**PF3D7_0927000 HSP90 co-chaperone p23, Plasmodium falciparum [Q8I2N9]**

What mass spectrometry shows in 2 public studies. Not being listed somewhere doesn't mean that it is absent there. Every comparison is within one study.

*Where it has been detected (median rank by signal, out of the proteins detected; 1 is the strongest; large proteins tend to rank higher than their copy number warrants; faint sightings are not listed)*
- asexual blood stage (Plasmodium falciparum with Homo sapiens) [#2200 of 5900 (1 study)]
- cultured cells [#2700 of 4100 (1 study)]

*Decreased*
- DPL deletion vs wild type, day 12 [Plasmodium falciparum IGP2 gametocytes in cultured human red blood cells]: 1.7-fold (n=4)